SWI/SNF and RSC complexes subunit ssr1 (ssr1) in Schizosaccharomyces pombe [O13788]

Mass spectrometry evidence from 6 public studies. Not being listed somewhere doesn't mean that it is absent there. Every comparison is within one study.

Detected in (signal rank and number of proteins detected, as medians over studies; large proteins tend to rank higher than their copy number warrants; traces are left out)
- cultured cells: #830 of 1800 (4 studies, 640 to 1400)

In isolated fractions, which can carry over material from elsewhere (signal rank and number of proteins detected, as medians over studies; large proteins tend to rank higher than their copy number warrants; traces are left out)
- cultured cells, culture medium: #740 of 2800 (1 study)

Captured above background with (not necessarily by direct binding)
- Hap2-GFP pull-down vs untagged control — anti-GFP pull-downs from fission yeast cells — 4.8x (n=3)
- Ino80-3HA pull-down vs untagged control — anti-HA pull-downs from fission yeast cells — quantified only in Ino80-HA bait (n=3)